Title: AT4g26130/F20B18_240 (At4g26130) in Arabidopsis thaliana

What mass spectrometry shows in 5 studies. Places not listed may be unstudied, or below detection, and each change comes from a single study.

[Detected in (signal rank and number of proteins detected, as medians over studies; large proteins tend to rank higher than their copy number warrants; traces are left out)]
- whole plant  #2200 of 10000 (1 study)
- seedling  #4600 of 6800 (1 study)

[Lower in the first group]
- carbon starvation vs control with carbon, in Arabidopsis thaliana Col-0 plants: 6.8× (n=4)
- carbon starvation vs control with carbon, in atg7 knockout, in Arabidopsis thaliana plants: 6.6× (n=4)
- carbon starvation vs control with carbon, in atg8 nine-gene mutant, in Arabidopsis thaliana plants: 4.6× (n=4)

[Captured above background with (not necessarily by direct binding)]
- GBPL3-TurboID-3HA pull-down vs wild-type control pull-down, in streptavidin pull-downs from biotin-treated 7-day-old Arabidopsis thaliana seedlings: 2.7× (n=2)
- PNET1-TurboID pull-down vs wild type, in streptavidin pull-downs of biotinylated proteins from 4-day-old Arabidopsis thaliana seedlings: quantified only in PNET1-TurboID (n=2)